codA (Cytosine deaminase) in Pseudomonas aeruginosa

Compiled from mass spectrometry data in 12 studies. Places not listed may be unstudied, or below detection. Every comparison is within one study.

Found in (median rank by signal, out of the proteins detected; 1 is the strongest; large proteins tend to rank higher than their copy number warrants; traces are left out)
  pellicle biofilm | #580 of 1800 (1 study)
  cultured cells (Pseudomonas aeruginosa with Pseudomonas phage WCHPA-P1) | #960 of 3400 (1 study)
  cultured cells (Pseudomonas aeruginosa with Pseudomonas phage phiKZ) | #940 of 3000 (2 studies, 730 to 1200)
  cultured cells | #1300 of 3100 (10 studies, middle half 1000 to 1500)
  intracellular in epithelial cells (Pseudomonas aeruginosa with Homo sapiens) | #1700 of 4200 (1 study)